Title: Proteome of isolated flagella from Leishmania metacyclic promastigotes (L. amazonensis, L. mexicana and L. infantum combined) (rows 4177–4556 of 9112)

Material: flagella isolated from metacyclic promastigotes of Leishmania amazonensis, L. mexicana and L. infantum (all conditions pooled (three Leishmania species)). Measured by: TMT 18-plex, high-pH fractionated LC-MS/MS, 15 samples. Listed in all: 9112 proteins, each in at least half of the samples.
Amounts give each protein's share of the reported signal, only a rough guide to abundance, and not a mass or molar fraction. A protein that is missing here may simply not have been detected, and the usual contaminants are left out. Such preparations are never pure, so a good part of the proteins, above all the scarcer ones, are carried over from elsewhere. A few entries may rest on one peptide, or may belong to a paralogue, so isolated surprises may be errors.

4177. CGC20_6980 (tRNA pseudouridine(38-40) synthase): 26 ppm
4178. LMXM_08_29_2640 (Vacuolar protein 8): 26 ppm
4179. LMXM_32_2860 (Peptidase C51 domain-containing protein): 26 ppm
4180. LMXM_11_0590 (methylcrotonoyl-CoA carboxylase): 26 ppm
4181. LMXM_30_2000 (Leishmanolysin): 26 ppm
4182. CGC21_7520 (5'-deoxynucleotidase): 26 ppm
4183. CGC20_16440 (NADH-cytochrome b5 reductase): 26 ppm
4184. LMXM_31_3400 (AB hydrolase-1 domain-containing protein): 26 ppm
4185. LMXM_16_0860 (Uncharacterized protein): 26 ppm
4186. LDHU3_23.0850 (Hypothetical_protein_conserved): 26 ppm
4187. LDHU3_18.1280 (Hypothetical_protein_conserved): 26 ppm
4188. LMXM_12_0120 (Uncharacterized protein): 26 ppm
4189. CUR178_00366 (Short chain dehydrogenase-like protein): 26 ppm
4190. LMXM_07_0250 (mitogen-activated protein kinase kinase): 26 ppm
4191. LDHU3_25.1640 (Cullin_family/Cullin_protein_neddylation_domain_c ontaining_protein_putative/Pfam:PF00888/Pfam:PF10557): 26 ppm
4192. LMXM_07_0290 (MPN domain-containing protein): 26 ppm
4193. LMXM_25_0950 (PUB domain-containing protein): 26 ppm
4194. LMJF_24_0370 (Putative aspartate aminotransferase): 26 ppm
4195. LPMP_261830 (Transmembrane protein): 26 ppm
4196. LMXM_23_0820 (SET domain-containing protein): 26 ppm
4197. LMXM_24_1360 (Uncharacterized protein): 26 ppm
4198. LMXM_16_1070 (Uncharacterized protein): 26 ppm
4199. LtaPh_9922801 (Beta tubulin): 26 ppm
4200. CGC20_32115 (Protein kinase domain family protein): 26 ppm
4201. CGC20_12850 (Ribosomal protein S14p/S29e family protein): 26 ppm
4202. LMXM_30_0630 (Mitochondrial RNA binding complex 1 subunit): 26 ppm
4203. LINF_340039900 (Hypothetical_protein_-_conserved): 26 ppm
4204. LMXM_28_2330 (Splicing factor Cactin C-terminal domain-containing protein): 26 ppm
4205. CGC21_19190 (ABC transporter family protein): 26 ppm
4206. LDHU3_33.4730 (Holliday-junction_resolvase-like_of_SPT6/SH2_doma in_containing_protein_putative/Pfam:PF14639/Pfam:PF14633): 26 ppm
4207. LINF_340023300 (Amastin-like_surface_protein_-_putative): 26 ppm
4208. LINJ_34_1840 (mitogen-activated protein kinase kinase): 26 ppm
4209. LINF_350050600 (Hypothetical_protein_-_conserved): 26 ppm
4210. CGC20_22500 (Hypothetical_protein_conserved): 26 ppm
4211. LMXM_28_3030 (RanBP2-type domain-containing protein): 26 ppm
4212. LINJ_06_1260 (Uncharacterized protein): 25 ppm
4213. CGC21_8215 (Dual specificity phosphatase, catalytic domain family protein): 25 ppm
4214. LINF_350034300 (Hypothetical_protein_-_conserved): 25 ppm
4215. LMXM_18_0150 (protein-serine/threonine phosphatase): 25 ppm
4216. LMXM_08_29_0270 (Histone H1): 25 ppm
4217. CGC20_17810 (Elongator complex protein 3): 25 ppm
4218. LMXM_34_1050 (Protein kinase domain-containing protein): 25 ppm
4219. LMXM_28_0825 (Putative RNA binding protein rbp16): 25 ppm
4220. LMXM_16_0100 (Uncharacterized protein): 25 ppm
4221. LSCM4_04079 (CAAX prenyl protease): 25 ppm
4222. LdCL_040016200 (Acyltransferase-like protein, copy 2): 25 ppm
4223. LINF_280010900 (Mitogen-activated_protein_kinase_8_-_putative): 25 ppm
4224. CGC20_24215 (Uncharacterized protein): 25 ppm
4225. LMJF_22_0900 (IQ motif and ubiquitin-like domain-containing protein): 25 ppm
4226. LMXM_20_0290 (ZZ-type domain-containing protein): 25 ppm
4227. LtaPh_3657000 (Uncharacterized protein): 25 ppm
4228. LMXM_25_1010 (Fe2OG dioxygenase domain-containing protein): 25 ppm
4229. 186: 25 ppm
4230. LMXM_30_1370 (SPRY domain-containing protein): 25 ppm
4231. LINJ_28_0850 (protein-tyrosine-phosphatase): 25 ppm
4232. CGC21_32785 (DNA primase): 25 ppm
4233. CGC20_6330 (LSM domain family protein): 25 ppm
4234. LMXM_20_0380 (Nudix hydrolase domain-containing protein): 25 ppm
4235. LMXM_29_1780 (Protein kinase domain-containing protein): 25 ppm
4236. LINF_300011600 (Hypothetical_protein_-_conserved): 25 ppm
4237. LMXM_25_1070 (Uncharacterized protein): 25 ppm
4238. LMXM_22_0650 (Guide RNA associated protein, GAP2): 25 ppm
4239. LMJF_07_1010 (MIP18 family-like domain-containing protein): 25 ppm
4240. LDHU3_30.2870 (Hypothetical_protein_conserved): 25 ppm
4241. LMXM_28_1630 (SANT and BTB domain-containing protein): 25 ppm
4242. CGC21_29695 (Uncharacterized protein): 25 ppm
4243. LMXM_03_0270 (FYVE-type domain-containing protein): 25 ppm
4244. LMJF_14_1040 (DUF202 domain-containing protein): 25 ppm
4245. LMXM_33_0340 (AAA+ ATPase domain-containing protein): 25 ppm
4246. LMXM_20_1490 (Adaptin N terminal region family protein): 25 ppm
4247. LMXM_10_0630 (Flagellar glycoprotein-like protein): 25 ppm
4248. JIQ42_03265 (AAA+ ATPase domain-containing protein): 25 ppm
4249. LINJ_30_3430 (Phosphoglycerate kinase): 25 ppm
4250. CGC21_32750 (Protein kinase domain family protein): 25 ppm
4251. LINJ_26_2240 (Putative GDP-mannose 4,6 dehydratase): 25 ppm
4252. LdCL_330028200 (Calpain protease-like protein): 25 ppm
4253. LINJ_03_0500 (Uncharacterized protein): 25 ppm
4254. LMXM_17_1040 (Hydrolase-like protein): 25 ppm
4255. CGC20_37495 (UTP-monosaccharide-1-phosphate uridylyltransferase): 25 ppm
4256. LMXM_30_1420 (Uncharacterized protein): 25 ppm
4257. LINJ_10_0070 (Dehydrogenase-like protein): 25 ppm
4258. LtaPh_3009900 (Adenosine kinase): 25 ppm
4259. CGC20_23385 (Dual specificity phosphatase, catalytic domain family protein): 25 ppm
4260. LMXM_17_0670 (Protein kinase domain-containing protein): 25 ppm
4261. LMXM_23_1360 (Transmembrane protein): 25 ppm
4262. LtaPh_3429000 (Uncharacterized protein): 25 ppm
4263. LMXM_09_0800 (Kinetoplast-associated protein-like protein): 25 ppm
4264. LMJF_09_0700 (Uncharacterized protein): 25 ppm
4265. LMXM_32_2340 (Succinyl-CoA:3-ketoacid-coenzyme A transferase): 25 ppm
4266. LMXM_34_0490 (Protein kinase domain-containing protein): 25 ppm
4267. LINF_160017100 (WW_domain_containing_protein_-_putative): 25 ppm
4268. LINJ_04_1000 (Uncharacterized protein): 25 ppm
4269. LINJ_23_0590 (Uncharacterized protein): 25 ppm
4270. LINJ_27_2530 (Putative radial spoke protein 3): 25 ppm
4271. LINF_100006000 (Probable cytosolic iron-sulfur protein assembly protein CIAO1 homolog): 25 ppm
4272. CGC21_7110 (EF-hand domain pair family protein): 25 ppm
4273. LMXM_29_2150 (Uncharacterized protein): 25 ppm
4274. LMXM_28_1420 (DNA polymerase kappa): 25 ppm
4275. LMXM_19_1540 (Choline/Carnitine o-acyltransferase-like protein): 25 ppm
4276. LSCM1_03571 (FCP1 homology domain-containing protein): 25 ppm
4277. A0A0R6YB67 (Rhodanese domain-containing protein): 25 ppm
4278. LdCL_220014500 (Uncharacterized protein): 25 ppm
4279. LMJF_30_0410 (WD-40 repeat protein): 25 ppm
4280. CGC20_26340 (WD domain, G-beta repeat family protein): 25 ppm
4281. CGC21_33475 (Nucleobase transporter): 25 ppm
4282. LMXM_09_0970 (Elongation factor-1 gamma): 25 ppm
4283. LMXM_04_0070 (Methyltransferase domain-containing protein): 24 ppm
4284. LMJF_07_0300 (Leucine-rich repeat-containing protein 51): 24 ppm
4285. LmxM_20_1370a_1 (PUM-HD domain-containing protein): 24 ppm
4286. LMXM_15_1430 (Uncharacterized protein): 24 ppm
4287. LMJF_36_3235 (Uncharacterized protein): 24 ppm
4288. CGC20_30995 (60S ribosomal protein L24, putative): 24 ppm
4289. LMXM_31_1990 (Uncharacterized protein): 24 ppm
4290. LdCL_330005600 (Centrosomal protein CEP104 N-terminal domain-containing protein): 24 ppm
4291. LMXM_21_1180 (Ribosomal protein L1): 24 ppm
4292. LMXM_14_0410 (U3 small nucleolar RNA-associated protein 25): 24 ppm
4293. LMXM_07_1080 (Guanine nucleotide-binding protein subunit beta-like protein): 24 ppm
4294. LMXM_33_2460 (Tr-type G domain-containing protein): 24 ppm
4295. LMXM_14_1490 (Putative synaptojanin (N-terminal domain) (Putative inositol 5'-phosphatase)): 24 ppm
4296. LSCM1_07588 (Prefoldin subunit 2): 24 ppm
4297. LMXM_26_1990 (Flagellar attachment zone protein 1 conserved domain-containing protein): 24 ppm
4298. LINJ_36_0230 (Putative SET domain protein): 24 ppm
4299. L1648.10 (ATP binding protein-like protein): 24 ppm
4300. LMXM_26_1490 (Transmembrane protein): 24 ppm
4301. CGC21_16125 (Replication factor RFC1 C terminal domain family protein): 24 ppm
4302. LdCL_330014500 (Tubulin/FtsZ family, GTPase domain containing protein, putative): 24 ppm
4303. LINF_090021700 (Bacterial_trigger_factor_protein_(TF)_C-terminus_-__putative): 24 ppm
4304. LMXM_36_1220 (Uncharacterized protein): 24 ppm
4305. LMXM_25_2070 (Rieske domain-containing protein): 24 ppm
4306. LDHU3_33.1390 (24-dienoyl-coa_reductase_fadh1_putative/GeneDB:Lm jF.33.0830): 24 ppm
4307. LMXM_31_0090 (Transmembrane protein): 24 ppm
4308. LtaPh_2819300 (Bms1-type G domain-containing protein): 24 ppm
4309. CGC20_26565 (TAP42-like family protein): 24 ppm
4310. JIQ42_04526 (ATP synthase subunit beta): 24 ppm
4311. LMJF_32_1730 (Coatomer subunit epsilon): 24 ppm
4312. CGC21_18555 (Tubulin--tyrosine ligase): 24 ppm
4313. LMXM_34_2440 (Fumarylacetoacetase-like C-terminal domain-containing protein): 24 ppm
4314. LINF_360034200 (Hypothetical_protein_-_conserved): 24 ppm
4315. LMXM_33_0815 (Transcription factor Pcc1): 24 ppm
4316. LMXM_32_1780 (Uncharacterized protein): 24 ppm
4317. LdCL_300032700 (Uncharacterized protein): 24 ppm
4318. LMXM_23_0170 (Uncharacterized protein): 24 ppm
4319. LMXM_13_1600 (Uncharacterized protein): 24 ppm
4320. LINF_210017700 (Epsilon_tubulin_-_putative): 24 ppm
4321. LMXM_36_6220 (Putative flagellum transition zone component): 24 ppm
4322. LMXM_31_3320 (Putative CYC2-like cyclin): 24 ppm
4323. LtaPh_3210500 (Calpain-like cysteine peptidase, putative): 24 ppm
4324. CGC20_5220 (Hypothetical_protein): 24 ppm
4325. LMXM_36_3280 (3-hydroxyisobutyryl-CoA hydrolase): 24 ppm
4326. LMXM_36_4620 (Mitochondrial RNA binding protein): 24 ppm
4327. LDBPK_332170 (Protein HGH1 homolog): 24 ppm
4328. LPMP_355350 (Uncharacterized protein): 24 ppm
4329. LtaPh_0908800 (Ras family protein-like protein): 24 ppm
4330. LSCM1_04568 (Inosine/uridine-preferring nucleoside hydrolase domain-containing protein): 24 ppm
4331. CGC21_20425 (NAD synthase family protein): 24 ppm
4332. LSCM1_03604 (Protein kinase domain-containing protein): 24 ppm
4333. LMXM_31_3690 (Zinc-ribbon domain-containing protein): 24 ppm
4334. LINF_080006500 (GPI-GlcNAc_transferase_complex_-_PIG-H_component_-_putative): 24 ppm
4335. LDBPK_240130 (Ankyrin/TPR repeat protein): 24 ppm
4336. LMXM_12_0280 (ornithine decarboxylase): 24 ppm
4337. SCG5 (Phosphoglycan beta 1,3 galactosyltransferase 5): 24 ppm
4338. LMJF_26_2330 (Putative 60S ribosomal protein L35): 24 ppm
4339. CGC21_22295 (Alpha/beta hydrolase family protein): 24 ppm
4340. CGC21_14615 (Hypothetical_protein_conserved): 24 ppm
4341. CGC21_35680 (Intraflagellar transport complex B protein 46 C terminal family protein): 24 ppm
4342. CGC21_23390 (Axonemal dynein light chain family protein): 24 ppm
4343. LMAJ006828 (Oxygen-dependent coproporphyrinogen-III oxidase): 24 ppm
4344. LMXM_26_0600 (Uncharacterized protein): 24 ppm
4345. CGC20_3645 (Uncharacterized protein): 24 ppm
4346. LMXM_34_0310 (Uncharacterized protein): 24 ppm
4347. LMJF_21_0120 (Putative calpain): 24 ppm
4348. CGC21_30230 (Quinone oxidoreductase, putative): 24 ppm
4349. LINF_320005000 (Hypothetical_protein_-_conserved): 24 ppm
4350. LMXM_11_0030 (Uncharacterized protein): 24 ppm
4351. LMXM_08_29_1580 (UBA domain-containing protein): 24 ppm
4352. LMXM_06_0300 (MYND finger domain-like protein): 24 ppm
4353. LMXM_09_0470 (Serine/threonine-protein phosphatase): 24 ppm
4354. LINJ_33_3390 (H1 histone-like protein): 24 ppm
4355. LMXM_13_1380 (Transmembrane 9 superfamily member): 24 ppm
4356. LINF_210020600 (adenylate kinase): 24 ppm
4357. LMXM_08_29_0251 (Fe2OG dioxygenase domain-containing protein): 24 ppm
4358. LMXM_31_2090 (Methyltransferase small domain-containing protein): 24 ppm
4359. LMXM_32_2280 (MYND-type domain-containing protein): 24 ppm
4360. CGC20_29850 (mRNA (guanine-N(7))-methyltransferase): 24 ppm
4361. LMXM_26_1480 (Conserved oligomeric Golgi complex subunit 7): 24 ppm
4362. CGC20_26890 (SCAMP family protein): 24 ppm
4363. LBRM2904_23.1880 (Hypothetical_protein): 24 ppm
4364. LtaPh_3401600 (Malate dehydrogenase): 24 ppm
4365. JIQ42_05860 (Dpy-30_motif_containing_protein_-_putative): 24 ppm
4366. LPMP_261580 (U-box domain-containing protein): 24 ppm
4367. LINF_100020500 (Protein_of_uncharacterized_function_(DUF1861)_-_p utative): 24 ppm
4368. CGC20_23285 (Isochorismatase family protein): 23 ppm
4369. LMXM_28_0830 (C3H1-type domain-containing protein): 23 ppm
4370. LMXM_21_0500 (Thioesterase domain-containing protein): 23 ppm
4371. GH5_06226 (Separase): 23 ppm
4372. LINJ_34_0700 (Flagellar attachment zone protein): 23 ppm
4373. LMXM_21_1680 (RNA-binding regulatory protein (Pumilio family),putative): 23 ppm
4374. LtaPh_0505700 (Transmembrane protein): 23 ppm
4375. LDBPK_151030 (Ubiquitin-like modifier-activating enzyme 5): 23 ppm
4376. LMXM_07_0230 (Anamorsin C-terminal domain-containing protein): 23 ppm
4377. LMXM_29_1220 (NadR/Ttd14 AAA domain-containing protein): 23 ppm
4378. CGC21_21755 (C2H2-type domain-containing protein): 23 ppm
4379. LMJF_34_2950 (EF-hand domain-containing protein): 23 ppm
4380. LBRM2904_19.0800 (Signal recognition particle subunit SRP72): 23 ppm
4381. LMXM_36_1370 (Transitional endoplasmic reticulum ATPase,putative): 23 ppm
4382. LMXM_04_0130 (Surface antigen-like protein): 23 ppm
4383. CGC21_30655 (Uncharacterized protein): 23 ppm
4384. LMXM_19_1550 (Dynein axonemal assembly factor 10): 23 ppm
4385. LMXM_36_6040 (Conserved oligomeric Golgi complex subunit 2): 23 ppm
4386. LMXM_33_0270 (FAD/NAD(P)-binding domain-containing protein): 23 ppm
4387. LINJ_36_2300 (SAM-dependent MTase RsmB/NOP-type domain-containing protein): 23 ppm
4388. POLIB (Putative mitochondrial DNA polymerase I protein B): 23 ppm
4389. LMXM_34_1820 (rRNA processing protein): 23 ppm
4390. LMXM_08_29_1440 (AP complex subunit sigma): 23 ppm
4391. LMXM_29_1710 (Putative small GTP-binding protein Rab28): 23 ppm
4392. LINJ_15_0070 (Uncharacterized protein): 23 ppm
4393. CGC20_15470 (HECT-domain (Ubiquitin-transferase) family protein): 23 ppm
4394. CUR178_05253 (Steroid 5-alpha reductase C-terminal domain-containing protein): 23 ppm
4395. LMXM_27_1400 (Proteasome assembly chaperone 3): 23 ppm
4396. LINF_040006600 (Hypothetical_protein_-_conserved): 23 ppm
4397. LMXM_03_0150 (Ribosomal protein L9 domain-containing protein): 23 ppm
4398. LINJ_02_0430 (Uncharacterized protein): 23 ppm
4399. LINF_060007800 (Leucine zipper transcription factor-like protein 1): 23 ppm
4400. LMXM_20_1400 (Putative axoneme central apparatus protein): 23 ppm
4401. LdCL_340012800 (Uncharacterized conserved protein (DUF2039), putative): 23 ppm
4402. CGC21_26370 (Uncharacterized protein): 23 ppm
4403. LSCM1_04886 (Immunodominant antigen): 23 ppm
4404. LINF_310031600 (p-nitrophenylphosphatase_-_putative): 23 ppm
4405. LMXM_15_0780 (Uncharacterized protein): 23 ppm
4406. LINJ_21_2200 (Proteasome subunit alpha type): 23 ppm
4407. LMXM_31_1370 (G5-interacting protein): 23 ppm
4408. LMXM_11_0870 (Putative kinesin): 23 ppm
4409. LMXM_34_1970 (UBX domain-containing protein): 23 ppm
4410. LMXM_34_2040 (Putative ankyrin repeat protein): 23 ppm
4411. LMXM_33_3890 (Uncharacterized protein): 23 ppm
4412. LDHU3_12.1620 (Hypothetical_protein_conserved): 23 ppm
4413. CGC21_18265 (Histidine phosphatase (Branch 1) family protein): 23 ppm
4414. LMXM_07_0210 (Uncharacterized protein): 23 ppm
4415. LMXM_32_0930 (Ras-GEF domain-containing protein): 23 ppm
4416. CGC20_35090 (Zinc-finger of a C2HC-type family protein): 23 ppm
4417. LMXM_28_0470 (Uncharacterized protein): 23 ppm
4418. CGC21_9105 (Ubiquitin-2 like Rad60 SUMO-like family protein): 23 ppm
4419. LMXM_24_2230 (Hypothetical predicted multi-pass transmembrane protein): 23 ppm
4420. LINJ_36_3860 (Putative calmodulin): 23 ppm
4421. LMXM_32_1150 (Putative pumilio protein): 23 ppm
4422. LMXM_28_0850 (DNA replication licensing factor MCM2): 23 ppm
4423. CGC20_36650 (Hypothetical_protein_conserved): 23 ppm
4424. LBRM2904_34.3890 (Hypothetical_protein): 23 ppm
4425. LMXM_27_1945 (Uncharacterized protein): 23 ppm
4426. LMXM_34_0890 (Uncharacterized protein): 23 ppm
4427. LMXM_25_0270 (Uncharacterized protein): 23 ppm
4428. LdCL_300039300 (BAR domain-containing protein): 23 ppm
4429. CUR178_03907 (RRM domain-containing protein): 23 ppm
4430. LINF_360059600 (Small ribosomal subunit protein uS2): 23 ppm
4431. LMXM_31_1920 (Vitamin B6 photo-protection and homoeostasis): 23 ppm
4432. LMXM_36_6270 (Putative chaperone protein DNAj): 23 ppm
4433. LSCM1_03016 (Dynein regulatory complex subunit 2): 22 ppm
4434. LPMP_230710 (Ubiquitin-like 1-activating enzyme E1A): 22 ppm
4435. LSCM4_04517 (Cilia- and flagella-associated protein 251): 22 ppm
4436. CGC21_6780 (CS domain-containing protein): 22 ppm
4437. LMXM_31_3555 (Roadblock/LAMTOR2 domain-containing protein): 22 ppm
4438. LMXM_34_3070 (AttH domain-containing protein): 22 ppm
4439. JIQ42_01913 (AAA+ ATPase domain-containing protein): 22 ppm
4440. LMJF_27_0870 (EF-hand domain-containing family member C2): 22 ppm
4441. GDPMP (mannose-1-phosphate guanylyltransferase): 22 ppm
4442. A0A0C5D115 (serine--tRNA ligase): 22 ppm
4443. LMXM_14_0230 (Uncharacterized protein): 22 ppm
4444. LINF_300009000 (Alpha/beta_hydrolase_family/X-Pro_dipeptidyl-peptidase_(S15_family)_-_putative): 22 ppm
4445. LtaPh_2011701 (Calpain-like cysteine peptidase, putative): 22 ppm
4446. LMXM_33_2060 (Uncharacterized protein): 22 ppm
4447. LMJF_32_1050 (Vacuolar protein sorting-associated protein 29): 22 ppm
4448. LMXM_24_0190 (Serine/threonine-protein phosphatase 4 regulatory subunit 4): 22 ppm
4449. LMXM_27_1820 (NUP-1 protein): 22 ppm
4450. LINJ_30_3010 (DUF2817 domain-containing protein): 22 ppm
4451. LMXM_16_1270 (Uncharacterized protein): 22 ppm
4452. LMXM_06_1120 (Phosphatidylinositol-glycan biosynthesis class X protein): 22 ppm
4453. CGC20_34390 (ABC transporter family protein): 22 ppm
4454. LMXM_07_0170 (Protein kinase domain-containing protein): 22 ppm
4455. LMXM_21_1700 (Proteasome subunit alpha type): 22 ppm
4456. LMXM_29_0140 (Protein YIPF): 22 ppm
4457. LDBPK_250420 (Translation initiation factor SUI1, putative): 22 ppm
4458. CGC20_3880 (Mevalonate kinase): 22 ppm
4459. LMJF_30_0805 (Uncharacterized protein): 22 ppm
4460. LtaPh_3312700 (Uncharacterized protein): 22 ppm
4461. LMXM_21_0290 (Uncharacterized protein): 22 ppm
4462. LMXM_28_2160 (Methyltransferase domain-containing protein): 22 ppm
4463. LMXM_28_2180 (Uncharacterized protein): 22 ppm
4464. LMXM_07_0010 (Putative ubiquitin activating E1 enzyme): 22 ppm
4465. LMXM_17_1260 (Organic solute transport protein 1): 22 ppm
4466. LINF_350018100 (Hypothetical_protein_-_conserved): 22 ppm
4467. LDHU3_13.1790 (Hypothetical_protein_conserved): 22 ppm
4468. JIQ42_04479 (PPM-type phosphatase domain-containing protein): 22 ppm
4469. LMXM_08_29_0440 (Calcineurin-like phosphoesterase domain-containing protein): 22 ppm
4470. LDBPK_282790 (Leucine-rich repeat protein, putative): 22 ppm
4471. LDBPK_210190 (Protein kinase, putative): 22 ppm
4472. np2 (Nucleoside hydrolase-like protein): 22 ppm
4473. CGC21_25585 (Ion transport family protein): 22 ppm
4474. GH5_03924 (Dynein heavy chain): 22 ppm
4475. CGC20_20475 (Defective in cullin neddylation protein): 22 ppm
4476. LdCL_250007000 (Ubiquitin carboxyl-terminal hydrolase): 22 ppm
4477. LMXM_36_2610 (tetrahydrofolate synthase): 22 ppm
4478. LINF_270026800 (Small_nuclear_ribonucleoprotein_protein_-_putative): 22 ppm
4479. LMXM_25_2420 (SURF1-like protein): 22 ppm
4480. CGC20_17620 (Iron/zinc_transporter_protein-like_protein/GeneDB:LmjF.31.3070): 22 ppm
4481. CGC21_15955 (Ribosome 60S biogenesis N-terminal family protein): 22 ppm
4482. CGC20_13950 (NADH-ubiquinone oxidoreductase complex I, 21 kDa subunit family protein): 22 ppm
4483. LdCL_330017600 (guanylate kinase): 22 ppm
4484. LMXM_33_2765 (Uncharacterized protein): 22 ppm
4485. LMXM_31_2180 (CSN8/PSMD8/EIF3K domain-containing protein): 22 ppm
4486. LMXM_03_0140 (Uncharacterized protein): 22 ppm
4487. LMXM_14_0970 (Phosphoribulokinase/uridine kinase domain-containing protein): 22 ppm
4488. LMXM_15_1190 (Cyclic nucleotide-binding domain-containing protein): 22 ppm
4489. LMXM_34_1360 (OCRE domain-containing protein): 22 ppm
4490. CGC21_6045 (non-specific serine/threonine protein kinase): 22 ppm
4491. LMXM_16_0330 (Uncharacterized protein): 22 ppm
4492. BN36_NA76590 (Cytochrome c oxidase VIII (COX VIII), putative): 22 ppm
4493. LINF_340013000 (Protein phosphatase): 22 ppm
4494. LMXM_17_1150 (Putative 5'-3' exonuclease): 22 ppm
4495. LMXM_30_2130 (tRNA ligase phosphodiesterase domain-containing protein): 22 ppm
4496. LMXM_22_0500 (TFIIS N-terminal domain-containing protein): 22 ppm
4497. LMXM_36_4210 (Uncharacterized protein): 22 ppm
4498. LBRM2904_25.0600 (Hypothetical_protein): 22 ppm
4499. LtaPh_2121121 (V-type proton ATPase proteolipid subunit): 22 ppm
4500. LMXM_09_0500 (Uncharacterized protein): 22 ppm
4501. LMXM_32_0890 (Tim10-like domain-containing protein): 22 ppm
4502. CGC21_9625 (MYND finger family protein): 22 ppm
4503. LMXM_20_1300 (Putative calpain-like cysteine peptidase): 22 ppm
4504. LMJF_08_1270 (Uncharacterized protein): 22 ppm
4505. LINJ_34_2060 (Putative G-actin binding protein): 22 ppm
4506. CGC21_3965 (HAD ATPase, P-type, IC family protein): 22 ppm
4507. LMXM_01_0310 (Putative acidocalcisomal exopolyphosphatase): 22 ppm
4508. LMXM_34_1600 (Nuclear pore complex protein Nup85): 22 ppm
4509. LMXM_19_1450 (Oxidoreductase-like protein): 22 ppm
4510. LMXM_09_0630 (PH domain-containing protein): 22 ppm
4511. LdCL_070008900 (Succinate dehydrogenase assembly factor 4, mitochondrial): 22 ppm
4512. LMXM_28_0280 (Elongin-C): 22 ppm
4513. LMXM_31_2160 (V-SNARE coiled-coil homology domain-containing protein): 22 ppm
4514. LMXM_25_1410 (Putative DNA polymerase delta subunit 2): 22 ppm
4515. LMXM_36_6960 (Elks delta-like protein): 22 ppm
4516. Q0PGS9 (Tubulin beta chain): 22 ppm
4517. LMXM_28_2445 (DUF676 domain-containing protein): 22 ppm
4518. LSCM1_07608 (Ras family protein-like protein): 22 ppm
4519. LMXM_13_1460 (Programmed cell death 6 protein-like protein): 22 ppm
4520. CGC20_26885 (Thioredoxin family protein): 22 ppm
4521. LINF_360043200 (NIPSNAP_-_putative): 22 ppm
4522. CGC20_36645 (JAB1/Mov34/MPN/PAD-1 ubiquitin protease family protein): 22 ppm
4523. CGC20_1285 (Proteasome activator complex subunit 4 C-terminal domain-containing protein): 21 ppm
4524. LMXM_16_0730 (Putative ubiquitin hydrolase (Cysteine peptidase, clan ca, family c19,putative)): 21 ppm
4525. LMXM_36_5850 (Flagellum targeting protein kharon1): 21 ppm
4526. LMXM_34_0580 (Conserved SNF-7-like protein): 21 ppm
4527. LINF_340044200 (H(+)-transporting two-sector ATPase): 21 ppm
4528. LMXM_30_2780 (Uncharacterized protein): 21 ppm
4529. LmxM_30_1800a_1 (WGS CADB00000000 data, contig 99): 21 ppm
4530. LMXM_26_2080 (Ig-like domain-containing protein): 21 ppm
4531. JIQ42_00245 (Glucokinase): 21 ppm
4532. CGC21_26860 (Leucine Rich repeat family protein): 21 ppm
4533. LmxM_20_36_6470_1 (Mitogen-activated protein kinase): 21 ppm
4534. CGC21_31530 (Eukaryotic initiation factor 4E family protein): 21 ppm
4535. LMXM_29_2800 (Transmembrane protein): 21 ppm
4536. CUR178_05036 (Short chain dehydrogenase/reductase): 21 ppm
4537. CGC21_30590 (Frag1/DRAM/Sfk1 family protein): 21 ppm
4538. LMXM_36_2430 (Putative caltractin): 21 ppm
4539. CGC20_33580 (LEM3 (Ligand-effect modulator 3) / CDC50 family protein): 21 ppm
4540. LDHU3_27.1970 (Hypothetical_protein_conserved): 21 ppm
4541. LMXM_36_1360 (adenylate kinase): 21 ppm
4542. LMXM_06_0690 (RanBP2-type domain-containing protein): 21 ppm
4543. LMXM_04_1140 (Uncharacterized protein): 21 ppm
4544. LDHU3_22.1420 (CRAL/TRIO_domain_containing_protein_putative/Pfam:PF00650): 21 ppm
4545. LINF_320006600 (Hypothetical_protein_-_conserved): 21 ppm
4546. LDBPK_131290 (Beta-lactamase superfamily domain containing protein, putative): 21 ppm
4547. LMXM_34_0700 (Putative vacuolar ATP synthase subunit d): 21 ppm
4548. LMXM_21_1030 (Coiled-coil domain-containing protein 66): 21 ppm
4549. GH5_02401 (Charged multivesicular body protein 1a): 21 ppm
4550. LINJ_21_0940 (DUF4833 domain-containing protein): 21 ppm
4551. LtaPh_1110500 (Lanosterol 14-alpha-demethylase, putative): 21 ppm
4552. LMXM_36_4390 (Spindle pole body component): 21 ppm
4553. LtaPh_3661900 (Cilia- and flagella-associated protein 206): 21 ppm
4554. LMXM_34_3710 (Transmembrane protein): 21 ppm
4555. CGC20_34475 (Elongation factor Tu GTP binding domain family protein): 21 ppm
4556. LMXM_08_0750 (Putative amastin-like protein): 21 ppm